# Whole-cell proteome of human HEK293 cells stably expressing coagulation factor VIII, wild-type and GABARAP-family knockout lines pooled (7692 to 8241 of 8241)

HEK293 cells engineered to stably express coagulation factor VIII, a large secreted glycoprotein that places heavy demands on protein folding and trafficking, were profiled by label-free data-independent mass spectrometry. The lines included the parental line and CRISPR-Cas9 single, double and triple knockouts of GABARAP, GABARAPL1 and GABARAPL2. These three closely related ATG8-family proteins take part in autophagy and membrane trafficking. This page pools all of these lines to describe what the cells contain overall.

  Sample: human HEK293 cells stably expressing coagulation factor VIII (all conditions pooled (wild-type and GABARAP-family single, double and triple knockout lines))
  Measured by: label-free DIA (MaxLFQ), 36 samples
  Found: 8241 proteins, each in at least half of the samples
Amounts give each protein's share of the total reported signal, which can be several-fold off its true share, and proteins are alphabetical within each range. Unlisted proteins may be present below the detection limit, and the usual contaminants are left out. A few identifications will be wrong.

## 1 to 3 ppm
  Lysosomal cobalamin transporter ABCD4 (ABCD4)
  Alpha/beta hydrolase domain-containing protein 17A (ABHD17A)
  (Lyso)-N-acylphosphatidylethanolamine lipase (ABHD4)
  Ankyrin repeat and BTB/POZ domain-containing protein 2 (ABTB2)
  Arf-GAP with dual PH domain-containing protein 1 (ADAP1)
  Agrin (AGRN)
  Adenylate kinase isoenzyme 5 (AK5)
  Aldo-keto reductase family 1 member C2 (AKR1C2)
  Ankyrin repeat domain-containing protein 13D (ANKRD13D)
  Ankyrin repeat domain-containing protein 16 (ANKRD16)
  Ankyrin repeat domain-containing protein 63 (ANKRD63)
  Ankyrin repeat and sterile alpha motif domain-containing protein 1B (ANKS1B)
  Ankyrin repeat and SAM domain-containing protein 6 (ANKS6)
  Amyloid beta precursor protein binding family B member 2 (APBB2)
  Amyloid protein-binding protein 2 (APPBP2)
  Arf-GAP with Rho-GAP domain, ANK repeat and PH domain-containing protein 3 (ARAP3)
  Rho GTPase-activating protein 26 (ARHGAP26)
  Rho GTPase-activating protein 27 (ARHGAP27)
  Rho GTPase-activating protein 28 (ARHGAP28)
  Rho GTPase-activating protein 32 (ARHGAP32)
  Rho guanine nucleotide exchange factor 39 (ARHGEF39)
  AT-rich interactive domain-containing protein 5B (ARID5B)
  Armadillo repeat-containing protein 7 (ARMC7)
  Protein ARV1 (ARV1)
  Splicing regulator ARVCF (ARVCF)
  Ankyrin repeat and SOCS box protein 7 (ASB7)
  Attractin (ATRN)
  Autism susceptibility gene 2 protein (AUTS2)
  UDP-GalNAc:beta-1,3-N-acetylgalactosaminyltransferase 2 (B3GALNT2)
  Beta-1,4-galactosyltransferase 7 (B4GALT7)
  Beta-secretase 2 (BACE2)
  Bromo adjacent homology domain-containing 1 protein (BAHD1)
  Protein PTHB1 (BBS9)
  Bcl-2-like protein 12 (BCL2L12)
  Transcription factor TFIIIB component B'' homolog (BDP1)
  Protein BEX4 (BEX4)
  BCL2/adenovirus E1B 19 kDa protein-interacting protein 3 (BNIP3)
  BLOC-1-related complex subunit 8 (BORCS8)
  Breast cancer type 2 susceptibility protein (BRCA2)
  Bromodomain and WD repeat-containing protein 1 (BRWD1)
  UPF0729 protein C18orf32 (C18orf32)
  C1GALT1-specific chaperone 1 (C1GALT1C1)
  Uncharacterized protein C1orf21 (C1orf21)
  C2 calcium-dependent domain-containing protein 4C (C2CD4C)
  Uncharacterized protein C2orf72 (C2orf72)
  Protein C3orf33 (C3orf33)
  Calcium-binding protein 39-like (CAB39L)
  CDK5 and ABL1 enzyme substrate 2 (CABLES2)
  Voltage-dependent calcium channel subunit alpha-2/delta-2 (CACNA2D2)
  Calcium/calmodulin-dependent protein kinase type 1D (CAMK1D)
  Caspase recruitment domain-containing protein 8 (CARD8)
  Zinc finger protein castor homolog 1 (CASZ1)
  Protein CBFA2T2 (CBFA2T2)
  Protein chibby homolog 1 (CBY1)
  Coiled-coil domain-containing protein 171 (CCDC171)
  Centrosomal protein CCDC61 (CCDC61)
  Coiled-coil domain-containing protein 9B (CCDC9B)
  Cell cycle progression protein 1 (CCPG1)
  CD99 antigen-like protein 2 (CD99L2)
  CDC42 small effector protein 1 (CDC42SE1)
  Cell division cycle-associated protein 4 (CDCA4)
  Cyclin-dependent kinase 19 (CDK19)
  CCAAT/enhancer-binding protein gamma (CEBPG)
  Cell cycle exit and neuronal differentiation protein 1 (CEND1)
  Centrosomal protein of 128 kDa (CEP128)
  Centrosomal protein of 83 kDa (CEP83)
  Ceramide synthase 4 (CERS4)
  Cocaine esterase (CES2)
  Cilia- and flagella-associated protein 418 (CFAP418)
  Chondroitin sulfate glucuronyltransferase (CHPF2)
  Chondroitin sulfate synthase 3 (CHSY3)
  Cap-specific mRNA (nucleoside-2'-O-)-methyltransferase 2 (CMTR2)
  CCHC-type zinc finger nucleic acid binding protein (CNBP)
  Connector enhancer of kinase suppressor of ras 3 (CNKSR3)
  Consortin (CNST)
  Centrobin (CNTROB)
  Collagen alpha-1(II) chain (COL2A1)
  E3 ubiquitin-protein ligase COP1 (COP1)
  Cytoplasmic polyadenylation element-binding protein 2 (CPEB2)
  Protein cramped-like (CRAMP1)
  CST complex subunit CTC1 (CTC1)
  DALR anticodon-binding domain-containing protein 3 (DALRD3)
  Serine/threonine-protein kinase DCLK2 (DCLK2)
  DNA cross-link repair 1A protein (DCLRE1A)
  DCN1-like protein 3 (DCUN1D3)
  DENN domain-containing protein 2A (DENND2A)
  DENN domain-containing protein 5B (DENND5B)
  DET1 homolog (DET1)
  Diacylglycerol kinase eta (DGKH)
  Polyprenol dehydrogenase (DHRSX)
  Dixin (DIXDC1)
  Cytoplasmic dynein 2 intermediate chain 1 (DYNC2I1)
  Dynein light chain Tctex-type 3 (DYNLT3)
  Transcription factor E2F1 (E2F1)
  Transcription factor E4F1 (E4F1)
  ER degradation-enhancing alpha-mannosidase-like protein 2 (EDEM2)
  EEF1A lysine methyltransferase 1 (EEF1AKMT1)
  Protein-lysine N-methyltransferase EEF2KMT (EEF2KMT)
  EEIG family member 2 (EEIG2)
  EF-hand calcium-binding domain-containing protein 7 (EFCAB7)
  Homeobox protein engrailed-2 (EN2)
  Nucleoside diphosphate phosphatase ENTPD5 (ENTPD5)
  Ectopic P granules protein 5 homolog (EPG5)
  Endoplasmic reticulum aminopeptidase 2 (ERAP2)
  ERC protein 2 (ERC2)
  Espin-like protein (ESPNL)
  EVI5-like protein (EVI5L)
  Oxaloacetate tautomerase FAHD2B, mitochondrial (FAHD2B)
  Protein FAM219B (FAM219B)
  Protein FAM98C (FAM98C)
  Fanconi anemia group B protein (FANCB)
  E3 ubiquitin-protein ligase FANCL (FANCL)
  Protocadherin Fat 1 (FAT1)
  F-box only protein 2 (FBXO2)
  F-box/WD repeat-containing protein 7 (FBXW7)
  F-box/WD repeat-containing protein 8 (FBXW8)
  FHF complex subunit HOOK-interacting protein 2B (FHIP2B)
  Vascular endothelial growth factor receptor 3 (FLT4)
  Forkhead box protein D2 (FOXD2)
  Forkhead box protein F2 (FOXF2)
  FERM domain-containing protein 4A (FRMD4A)
  Fibroblast growth factor receptor substrate 2 (FRS2)
  Fizzy-related protein homolog (FZR1)
  Polypeptide N-acetylgalactosaminyltransferase 6 (GALNT6)
  Growth arrest-specific protein 1 (GAS1)
  Non-lysosomal glucosylceramidase (GBA2)
  Glycerol-3-phosphate acyltransferase 1, mitochondrial (GPAM)
  Glypican-6 (GPC6)
  GRAM domain-containing protein 4 (GRAMD4)
  Glutamate receptor ionotropic, delta-1 (GRID1)
  GDNF-inducible zinc finger protein 1 (GZF1)
  Host cell factor 2 (HCFC2)
  Hepatoma-derived growth factor-related protein 3 (HDGFL3)
  Homocysteine-responsive endoplasmic reticulum-resident ubiquitin-like domain member 1 protein (HERPUD1)
  Transcription factor HES-4 (HES4)
  HLA class II histocompatibility antigen, DP alpha 1 chain (HLA-DPA1)
  3-hydroxy-3-methylglutaryl-coenzyme A reductase (HMGCR)
  High mobility group nucleosome-binding domain-containing protein 3 (HMGN3)
  Homeobox protein HMX1 (HMX1)
  Homeobox protein Hox-A5 (HOXA5)
  Homeobox protein Hox-C6 (HOXC6)
  BLOC-3 complex member HPS1 (HPS1)
  Heat shock factor protein 2 (HSF2)
  Hydroxylysine kinase (HYKK)
  Non-homologous end joining factor IFFO1 (IFFO1)
  Intraflagellar transport protein 43 homolog (IFT43)
  Mitochondrial inner membrane protease subunit 1 (IMMP1L)
  Inhibitor of growth protein 4 (ING4)
  Phosphatidylinositol polyphosphate 5-phosphatase type IV (INPP5E)
  Integrator complex subunit 6-like (INTS6L)
  Protein inturned (INTU)
  Inositol-trisphosphate 3-kinase A (ITPKA)
  Junctional adhesion molecule B (JAM2)
  Protein Jumonji (JARID2)
  Junctional cadherin 5-associated protein (JCAD)
  Histone acetyltransferase KAT2B (KAT2B)
  BTB/POZ domain-containing protein KCTD18 (KCTD18)
  BTB/POZ domain-containing protein KCTD2 (KCTD2)
  Protein moonraker (KIAA0753)
  KICSTOR subunit 2 (KICS2)
  Krueppel-like factor 8 (KLF8)
  Kelch-like protein 20 (KLHL20)
  Kelch-like protein 23 (KLHL23)
  Kelch-like protein 9 (KLHL9)
  Ligand-dependent corepressor (LCOR)
  LIM domain kinase 1 (LIMK1)
  Lipase maturation factor 1 (LMF1)
  LIM domain transcription factor LMO4 (LMO4)
  Phosphatidate phosphatase LPIN3 (LPIN3)
  Leucine-rich repeat and fibronectin type III domain-containing protein 1 (LRFN1)
  Leucine-rich repeats and immunoglobulin-like domains protein 1 (LRIG1)
  Leucine-rich repeat-containing protein 28 (LRRC28)
  Mitogen-activated protein kinase kinase kinase 1 (MAP3K1)
  Mitogen-activated protein kinase kinase kinase 11 (MAP3K11)
  Mitogen-activated protein kinase kinase kinase 5 (MAP3K5)
  Mitogen-activated protein kinase kinase kinase kinase 2 (MAP4K2)
  MAP7 domain-containing protein 2 (MAP7D2)
  Megakaryocyte-associated tyrosine-protein kinase (MATK)
  Membrane-bound transcription factor site-1 protease (MBTPS1)
  Mucolipin-1 (MCOLN1)
  Microcephalin (MCPH1)
  MAPK regulated corepressor interacting protein 2 (MCRIP2)
  E3 ubiquitin-protein ligase Mdm2 (MDM2)
  Probable methyltransferase-like protein 25 (METTL25)
  RNA-binding E3 ubiquitin-protein ligase MEX3C (MEX3C)
  Ubiquitin carboxyl-terminal hydrolase MINDY-2 (MINDY2)
  Protein AF-10 (MLLT10)
  MORF4 family associated protein 1 like 2 (MRFAP1L2)
  Transcription termination factor 1, mitochondrial (MTERF1)
  Myogenesis-regulating glycosidase (MYORG)
  Nuclear apoptosis-inducing factor 1 (NAIF1)
  Alpha/beta-tubulin-N-acetyltransferase 9 (NAT9)
  Nuclear receptor coactivator 4 (NCOA4)
  NEDD4 family-interacting protein 2 (NDFIP2)
  Bifunctional heparan sulfate N-deacetylase/N-sulfotransferase 1 (NDST1)
  Nebulin (NEB)
  Protein kinase C-binding protein NELL2 (NELL2)
  Nidogen-1 (NID1)
  Nephrocystin-3 (NPHP3)
  Nephrocystin-4 (NPHP4)
  Nuclear receptor-binding protein 2 (NRBP2)
  NTF2-related export protein 2 (NXT2)
  Protein NYNRIN (NYNRIN)
  2-oxoglutarate and iron-dependent oxygenase domain-containing protein 2 (OGFOD2)
  N-glycosylase/DNA lyase (OGG1)
  Succinyl-CoA:3-ketoacid coenzyme A transferase 1, mitochondrial (OXCT1)
  Partner and localizer of BRCA2 (PALB2)
  Paralemmin-3 (PALM3)
  Pantothenate kinase 1 (PANK1)
  Partitioning defective 6 homolog gamma (PARD6G)
  InaD-like protein (PATJ)
  Polycomb group RING finger protein 5 (PCGF5)
  Pecanex-like protein 3 (PCNX3)
  Dual specificity calcium/calmodulin-dependent 3',5'-cyclic nucleotide phosphodiesterase 1B (PDE1B)
  Peroxisome assembly protein 26 (PEX26)
  PHD finger protein 19 (PHF19)
  Pleckstrin homology-like domain family A member 3 (PHLDA3)
  Pleckstrin homology-like domain family B member 2 (PHLDB2)
  Type 2 phosphatidylinositol 4,5-bisphosphate 4-phosphatase (PIP4P2)
  Pleckstrin homology domain-containing family A member 7 (PLEKHA7)
  Pleckstrin homology domain-containing family G member 1 (PLEKHG1)
  Pleckstrin homology domain-containing family H member 3 (PLEKHH3)
  PMS1 protein homolog 1 (PMS1)
  Mismatch repair endonuclease PMS2 (PMS2)
  Proteasome maturation protein (POMP)
  Protection of telomeres protein 1 (POT1)
  Protein phosphatase 1D (PPM1D)
  Protein phosphatase 1 regulatory subunit 12B (PPP1R12B)
  Protein phosphatase 1 regulatory subunit 37 (PPP1R37)
  PRELI domain-containing protein 1, mitochondrial (PRELID1)
  DNA-directed primase/polymerase protein (PRIMPOL)
  Proline-rich protein 14 (PRR14)
  Presenilin-2 (PSEN2)
  tRNA pseudouridine synthase Pus10 (PUS10)
  PWWP domain-containing protein 2B (PWWP2B)
  2-phosphoxylose phosphatase 1 (PXYLP1)
  Ras-related protein Rab-40C (RAB40C)
  DNA repair protein RAD51 homolog 4 (RAD51D)
  Ras and EF-hand domain-containing protein (RASEF)
  Retinoblastoma-like protein 2 (RBL2)
  RNA-binding protein 47 (RBM47)
  RNA-binding protein 48 (RBM48)
  N-acylglucosamine 2-epimerase (RENBP)
  RNA exonuclease 1 homolog (REXO1)
  Inactive rhomboid protein 2 (RHBDF2)
  Beta-citrylglutamate synthase B (RIMKLB)
  E3 ubiquitin-protein ligase RNF146 (RNF146)
  RNA pseudouridylate synthase domain-containing protein 1 (RPUSD1)
  Retrotransposon Gag-like protein 6 (RTL6)
  Runt-related transcription factor 1 (RUNX1)
  RWD domain-containing protein 2A (RWDD2A)
  S100P-binding protein (S100PBP)
  Sphingosine 1-phosphate receptor 2 (S1PR2)
  Sal-like protein 1 (SALL1)
  SAYSvFN domain-containing protein 1 (SAYSD1)
  Polycomb protein SCMH1 (SCMH1)
  Sex comb on midleg-like protein 1 (SCML1)
  Sodium channel protein type 11 subunit alpha (SCN11A)
  Serologically defined colon cancer antigen 8 (SDCCAG8)
  Selenocysteine insertion sequence-binding protein 2-like (SECISBP2L)
  Semaphorin-4C (SEMA4C)
  Small EDRK-rich factor 1 (SERF1A)
  Serine incorporator 3 (SERINC3)
  Histone-lysine N-methyltransferase SETD1B (SETD1B)
  Histone-lysine N-methyltransferase SETD5 (SETD5)
  SH3 domain-binding protein 2 (SH3BP2)
  SH3 domain-binding protein 5-like (SH3BP5L)
  Endophilin-A1 (SH3GL2)
  Sharpin (SHARPIN)
  SID1 transmembrane family member 2 (SIDT2)
  Signal-induced proliferation-associated 1-like protein 2 (SIPA1L2)
  Tyrosine-protein phosphatase non-receptor type substrate 1 (SIRPA)
  Homeobox protein SIX3 (SIX3)
  Monocarboxylate transporter 2 (SLC16A7)
  Thiamine transporter 1 (SLC19A2)
  Sodium-dependent phosphate transporter 2 (SLC20A2)
  Solute carrier family 23 member 2 (SLC23A2)
  Mitochondrial adenyl nucleotide antiporter SLC25A23 (SLC25A23)
  Solute carrier family 25 member 35 (SLC25A35)
  Solute carrier family 26 member 6 (SLC26A6)
  Equilibrative nucleoside transporter 2 (SLC29A2)
  Proton myo-inositol cotransporter (SLC2A13)
  Solute carrier family 2, facilitated glucose transporter member 4 (SLC2A4)
  Sodium/calcium exchanger 1 (SLC8A1)
  Sodium/hydrogen exchanger 7 (SLC9A7)
  Sodium/hydrogen exchanger 8 (SLC9A8)
  Single-pass membrane and coiled-coil domain-containing protein 4 (SMCO4)
  Small integral membrane protein 13 (SMIM13)
  snRNA-activating protein complex subunit 2 (SNAPC2)
  snRNA-activating protein complex subunit 5 (SNAPC5)
  U11/U12 small nuclear ribonucleoprotein 35 kDa protein (SNRNP35)
  Sorting nexin-29 (SNX29)
  Transcription factor SOX-4 (SOX4)
  Transcription factor SOX-9 (SOX9)
  Sp110 nuclear body protein (SP110)
  Mitochondria-eating protein (SPATA18)
  DNA-dependent metalloprotease SPRTN (SPRTN)
  SPRY domain-containing protein 3 (SPRYD3)
  Calcium-responsive transactivator (SS18L1)
  Protein phosphatase Slingshot homolog 2 (SSH2)
  CMP-N-acetylneuraminate-beta-galactosamide-alpha-2,3-sialyltransferase 2 (ST3GAL2)
  AMSH-like protease (STAMBPL1)
  Serine/threonine-protein kinase 16 (STK16)
  Stathmin-3 (STMN3)
  Stomatin-like protein 1 (STOML1)
  Stonin-1 (STON1)
  Striatin-interacting protein 2 (STRIP2)
  Syntabulin (SYBU)
  Synaptophysin (SYP)
  Tafazzin (TAFAZZIN)
  Threonine aspartase 1 (TASP1)
  TBC1 domain family member 20 (TBC1D20)
  Protein broad-minded (TBC1D32)
  Trichoplein keratin filament-binding protein (TCHP)
  Tectonin beta-propeller repeat-containing protein 1 (TECPR1)
  AP-4 complex accessory subunit Tepsin (TEPSIN)
  Dual specificity testis-specific protein kinase 2 (TESK2)
  Methylcytosine dioxygenase TET1 (TET1)
  Methylcytosine dioxygenase TET2 (TET2)
  Transcription factor Dp-2 (TFDP2)
  TLC domain-containing protein 1 (TLCD1)
  Transmembrane and coiled-coil domains protein 1 (TMCC1)
  Transmembrane and coiled-coil domain protein 3 (TMCC3)
  Transmembrane and coiled-coil domain-containing protein 3 (TMCO3)
  Transmembrane protein 102 (TMEM102)
  Transmembrane protein 131-like (TMEM131L)
  Transmembrane protein 141 (TMEM141)
  Transmembrane protein 18 (TMEM18)
  Transmembrane protein 39B (TMEM39B)
  BTB/POZ domain-containing adapter for CUL3-mediated RhoA degradation protein 2 (TNFAIP1)
  TNFAIP3-interacting protein 2 (TNIP2)
  Activated CDC42 kinase 1 (TNK2)
  Trinucleotide repeat-containing gene 6C protein (TNRC6C)
  Tumor protein p53-inducible nuclear protein 2 (TP53INP2)
  Taperin (TPRN)
  Protein-tyrosine sulfotransferase 2 (TPST2)
  tRNA (cytosine(38)-C(5))-methyltransferase (TRDMT1)
  Trophinin (TRO)
  Tastin (TROAP)
  Tetraspanin-7 (TSPAN7)
  Tetraspanin-9 (TSPAN9)
  Tetratricopeptide repeat protein 39B (TTC39B)
  Tubulin gamma-2 chain (TUBG2)
  Tyrosine-protein kinase receptor TYRO3 (TYRO3)
  Ubiquitin-conjugating enzyme E2 Q2 (UBE2Q2)
  Ubiquitin-like protein 3 (UBL3)
  Putative E3 ubiquitin-protein ligase UNKL (UNKL)
  Ubiquitin carboxyl-terminal hydrolase 9Y (USP9Y)
  WD repeat-containing protein 25 (WDR25)
  WD repeat-containing protein 53 (WDR53)
  Protein WWC2 (WWC2)
  Zinc finger BED domain-containing protein 5 (ZBED5)
  Zinc finger and BTB domain-containing protein 1 (ZBTB1)
  Zinc finger and BTB domain-containing protein 48 (ZBTB48)
  DBF4-type zinc finger-containing protein 2 (ZDBF2)
  AN1-type zinc finger protein 2B (ZFAND2B)
  Zinc finger protein ZFPM1 (ZFPM1)
  Zinc finger X-chromosomal protein (ZFX)
  Zinc fingers and homeoboxes protein 1, isoform 2 (ZHX1-C8orf76/C8orf76)
  Zinc finger protein ZIC 5 (ZIC5)
  Zinc finger MYM-type protein 6 (ZMYM6)
  Zinc finger protein 182 (ZNF182)
  Zinc finger protein 184 (ZNF184)
  Zinc finger protein 213 (ZNF213)
  Zinc finger protein 22 (ZNF22)
  Zinc finger protein 234 (ZNF234)
  Zinc finger protein 239 (ZNF239)
  Zinc finger protein 275 (ZNF275)
  Zinc finger protein 302 (ZNF302)
  Zinc finger protein 337 (ZNF337)
  Zinc finger protein 417 (ZNF417/ZNF587)
  Zinc finger protein 420 (ZNF420)
  Zinc finger protein 449 (ZNF449)
  Zinc finger protein 462 (ZNF462)
  Zinc finger protein 536 (ZNF536)
  Zinc finger protein 546 (ZNF546)
  Zinc finger protein 616 (ZNF616)
  Zinc finger protein 646 (ZNF646)
  Zinc finger protein 672 (ZNF672)
  Zinc finger protein 70 (ZNF70)
  Zinc finger protein 746 (ZNF746)
  Zinc finger protein 773 (ZNF773)
  Zinc finger protein 850 (ZNF850)
  Zinc finger protein 888 (ZNF888)
  Zinc finger and SCAN domain-containing protein 25 (ZSCAN25)
  Zinc finger and SCAN domain-containing protein 29 (ZSCAN29)
  Zinc finger SWIM domain-containing protein 7 (ZSWIM7)
  Uncharacterized protein ZSWIM9 (ZSWIM9)
  Zinc finger-containing ubiquitin peptidase 1 (ZUP1)
  Protein zyg-11 homolog A (ZYG11A)

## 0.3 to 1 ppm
  Arf-GAP with coiled-coil, ANK repeat and PH domain-containing protein 3 (ACAP3)
  Long-chain-fatty-acid--CoA ligase 6 (ACSL6)
  Arf-GAP domain and FG repeat-containing protein 2 (AGFG2)
  Rho GTPase-activating protein 45 (ARHGAP45)
  Armadillo repeat-containing protein 5 (ARMC5)
  Ecto-ADP-ribosyltransferase 5 (ART5)
  Histone-lysine N-methyltransferase ASH1L (ASH1L)
  Beclin 1-associated autophagy-related key regulator (ATG14)
  Ataxin-7-like protein 2 (ATXN7L2)
  Axonemal dynein light chain domain-containing protein 1 (AXDND1)
  Bone morphogenetic protein 7 (BMP7)
  Transcription factor IIIB 50 kDa subunit (BRF2)
  BTB/POZ domain-containing protein 8 (BTBD8)
  Uncharacterized protein C5orf34 (C5orf34)
  Voltage-dependent L-type calcium channel subunit beta-2 (CACNB2)
  Calmodulin-binding transcription activator 2 (CAMTA2)
  Coiled-coil and C2 domain-containing protein 2A (CC2D2A)
  Coiled-coil domain-containing protein 82 (CCDC82)
  Coiled-coil domain-containing protein 92 (CCDC92)
  G1/S-specific cyclin-E2 (CCNE2)
  M-phase inducer phosphatase 2 (CDC25B)
  Homeobox protein CDX-2 (CDX2)
  Dual specificity protein kinase CLK4 (CLK4)
  Circadian locomoter output cycles protein kaput (CLOCK)
  Metal transporter CNNM1 (CNNM1)
  CREB/ATF bZIP transcription factor (CREBZF)
  Dihydropyrimidinase-related protein 1 (CRMP1)
  Chondroitin sulfate N-acetylgalactosaminyltransferase 2 (CSGALNACT2)
  DCN1-like protein 2 (DCUN1D2)
  Disks large homolog 5 (DLG5)
  Dynein axonemal heavy chain 7 (DNAH7)
  Transcription factor E2F5 (E2F5)
  Transcription factor E2F8 (E2F8)
  EF-hand domain-containing family member C2 (EFHC2)
  Protein EFR3 homolog B (EFR3B)
  Engulfment and cell motility protein 1 (ELMO1)
  Homeobox protein EMX1 (EMX1)
  Band 4.1-like protein 4B (EPB41L4B)
  Glutamate-rich protein 5 (ERICH5)
  Protein EURL homolog (EURL)
  Protein phosphatase EYA1 (EYA1)
  Protein phosphatase EYA2 (EYA2)
  Protein FAM83H (FAM83H)
  Fas-binding factor 1 (FBF1)
  F-box DNA helicase 1 (FBH1)
  Fibroblast growth factor 13 (FGF13)
  Extracellular matrix organizing protein FRAS1 (FRAS1)
  GSK-3-binding protein FRAT2 (FRAT2)
  Guanylate-binding protein 1 (GBP1)
  Protein GPR108 (GPR108)
  Guanylate cyclase soluble subunit beta-1 (GUCY1B1)
  MTRF1L release factor glutamine methyltransferase (HEMK1)
  Hexosaminidase D (HEXD)
  Hemicentin-1 (HMCN1)
  IQ motif and SEC7 domain-containing protein 2 (IQSEC2)
  Interferon regulatory factor 2 (IRF2)
  Jerky protein homolog (JRK)
  BTB/POZ domain-containing protein KCTD7 (KCTD7)
  Lysine-specific demethylase 4C (KDM4C)
  E3 SUMO-protein ligase KIAA1586 (KIAA1586)
  Uncharacterized protein KIAA1958 (KIAA1958)
  Leptin receptor (LEPR)
  Myelin basic protein (MBP)
  Major facilitator superfamily domain-containing protein 9 (MFSD9)
  Metallophosphoesterase 1 (MPPE1)
  Microtubule-associated tumor suppressor 1 (MTUS1)
  Myoneurin (MYNN)
  Nectin-4 (NECTIN4)
  Protein Niban 1 (NIBAN1)
  Nucleolar protein 4-like (NOL4L)
  Neurogenic locus notch homolog protein 3 (NOTCH3)
  Nuclear pore complex-interacting protein family member B11 (NPIPB11)
  Mineralocorticoid receptor (NR3C2)
  Palmdelphin (PALMD)
  Protein mono-ADP-ribosyltransferase PARP12 (PARP12)
  Poly(rC)-binding protein 4 (PCBP4)
  Proprotein convertase subtilisin/kexin type 6 (PCSK6)
  PHD finger protein 20 (PHF20)
  Pleckstrin homology-like domain family B member 3 (PHLDB3)
  Phospholipase D1 (PLD1)
  Pleckstrin homology domain-containing family G member 2 (PLEKHG2)
  Protein phosphatase 1 regulatory subunit 15A (PPP1R15A)
  Protein phosphatase 1 regulatory subunit 3E (PPP1R3E)
  PR domain zinc finger protein 2 (PRDM2)
  Paired mesoderm homeobox protein 2 (PRRX2)
  Retroelement silencing factor 1 (RESF1)
  RE1-silencing transcription factor (REST)
  RANBP2-like and GRIP domain-containing protein 1 (RGPD1/RGPD2)
  Regulator of G-protein signaling 12 (RGS12)
  Ribosomal protein S6 kinase delta-1 (RPS6KC1)
  Run domain Beclin-1-interacting and cysteine-rich domain-containing protein (RUBCN)
  Protein CBFA2T1 (RUNX1T1)
  RWD domain-containing protein 2B (RWDD2B)
  Protein S100-A16 (S100A16)
  Scm-like with four MBT domains protein 2 (SFMBT2)
  N-sulphoglucosamine sulphohydrolase (SGSH)
  SH3 domain-binding protein 5 (SH3BP5)
  E3 ubiquitin-protein ligase SH3RF3 (SH3RF3)
  E3 ubiquitin-protein ligase SIAH1 (SIAH1)
  Mitochondrial glycine transporter (SLC25A38)
  Equilibrative nucleoside transporter 3 (SLC29A3)
  Solute carrier family 2, facilitated glucose transporter member 3 (SLC2A3/SLC2A14)
  Electrogenic sodium bicarbonate cotransporter 1 (SLC4A4)
  Clathrin coat assembly protein AP180 (SNAP91)
  Son of sevenless homolog 2 (SOS2)
  Spermatogenesis-associated protein 13 (SPATA13)
  SRC kinase signaling inhibitor 1 (SRCIN1)
  CMP-N-acetylneuraminate-beta-galactosamide-alpha-2,3-sialyltransferase 4 (ST3GAL4)
  Alpha-N-acetyl-neuraminyl-2,3-beta-galactosyl-1,3-N-acetyl-galactosaminide alpha-2,6-sialyltransferase (ST6GALNAC4)
  Stonin-2 (STON2)
  Synapsin-2 (SYN2)
  TANK-binding kinase 1-binding protein 1 (TBKBP1)
  Trichohyalin (TCHH)
  Tubulin epsilon and delta complex protein 2 (TEDC2)
  Transmembrane protein 164 (TMEM164)
  Protein O-mannosyl-transferase TMEM260 (TMEM260)
  E3 ubiquitin-protein ligase Topors (TOPORS)
  E3 ubiquitin ligase TRAF3IP2 (TRAF3IP2)
  E3 ubiquitin-protein ligase TRIM36 (TRIM36)
  Tetratricopeptide repeat protein 9A (TTC9)
  UL16-binding protein 1 (ULBP1)
  Ubiquitin carboxyl-terminal hydrolase 12 (USP12)
  Guanine nucleotide exchange factor VAV3 (VAV3)
  WAS/WASL-interacting protein family member 3 (WIPF3)
  Zinc finger and BTB domain-containing protein 39 (ZBTB39)
  Endoribonuclease ZC3H12A (ZC3H12A)
  Zinc finger C4H2 domain-containing protein (ZC4H2)
  Palmitoyltransferase ZDHHC8 (ZDHHC8)
  Zinc finger homeobox protein 3 (ZFHX3)
  Zinc finger protein 30 homolog (ZFP30)
  Zinc finger protein ZFPM2 (ZFPM2)
  Zinc finger TRAF-type-containing protein 1 (ZFTRAF1)
  Zinc finger protein 12 (ZNF12)
  Zinc finger protein 335 (ZNF335)
  Zinc finger protein 391 (ZNF391)
  Zinc finger protein 419 (ZNF419)
  Zinc finger protein 431 (ZNF431)
  Zinc finger protein 496 (ZNF496)
  Zinc finger protein 561 (ZNF561)
  Zinc finger protein 584 (ZNF584)
  Zinc finger protein 620 (ZNF620)
  Zinc finger protein 7 (ZNF7)
  Zinc finger protein 800 (ZNF800)
  Zinc finger X-linked protein ZXDA (ZXDA/ZXDB)

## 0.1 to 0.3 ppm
  Disintegrin and metalloproteinase domain-containing protein 22 (ADAM22)
  Ankyrin repeat domain-containing protein 13B (ANKRD13B)
  Serine/threonine-protein kinase MRCK gamma (CDC42BPG)
  Centromere protein I (CENPI)
  CAP-Gly domain-containing linker protein 2 (CLIP2)
  Proteinase-activated receptor 2 (F2RL1)
  Filamin-A-interacting protein 1 (FILIP1)
  Potassium voltage-gated channel subfamily KQT member 5 (KCNQ5)
  GPI-N-acetylgalactosamine transferase PGAP4 (PGAP4)
  1-phosphatidylinositol 4,5-bisphosphate phosphodiesterase epsilon-1 (PLCE1)
  Liprin-beta-2 (PPFIBP2)
  Neurabin-1 (PPP1R9A)
  Pygopus homolog 1 (PYGO1)
  Ras and Rab interactor 3 (RIN3)
  Solute carrier family 35 member F5 (SLC35F5)

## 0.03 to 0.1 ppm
  Protein O-mannosyl-transferase TMTC4 (TMTC4)